**I79_000575, Renin receptor, Cricetulus griseus**

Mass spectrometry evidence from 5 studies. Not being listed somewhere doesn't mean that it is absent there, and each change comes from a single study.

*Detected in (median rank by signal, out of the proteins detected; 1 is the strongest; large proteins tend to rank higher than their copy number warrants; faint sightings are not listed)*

- CHO-K1GS cells	#1700 of 4700 (1 study)
- CHO-K1 cells	#2600 of 5000 (2 studies, 2500 to 2700)

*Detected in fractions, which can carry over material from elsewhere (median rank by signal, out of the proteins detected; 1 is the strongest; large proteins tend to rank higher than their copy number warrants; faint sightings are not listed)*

- CHO cells, culture medium	#400 of 1400 (1 study)
- CHO cells, subcellular fractions pooled	#1300 of 4600 (1 study)

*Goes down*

- stationary phase (168 h) vs exponential growth phase (96 h), in non-antibody-producing CHO-K1GS cells grown in shake-flask culture: 1.8× (n=4)

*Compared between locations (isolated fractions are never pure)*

- small extracellular vesicles vs microvesicles, late death phase, in Cricetulus griseus CHO-K1 cells: quantified only in EV late death (n=2)